== Mus musculus Nxph3 – Neurexophilin-3 ==

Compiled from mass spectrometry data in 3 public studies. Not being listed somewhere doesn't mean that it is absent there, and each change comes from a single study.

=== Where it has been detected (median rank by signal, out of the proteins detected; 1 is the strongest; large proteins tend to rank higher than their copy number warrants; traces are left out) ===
- thalamus [#5200 of 8800 (1 study)]
- brain [#6800 of 9900 (1 study)]

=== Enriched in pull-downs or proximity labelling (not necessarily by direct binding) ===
- light irradiation (100 mA) vs no light [biotin-labeled proteins enriched from mouse cerebellum after in vivo photo-proximity labeling with GRID2 nanobody Nb381-DBF and labeling reagent 3 (Hyd-PEG4-dBt)]: quantified only in light 100 mA (n=2)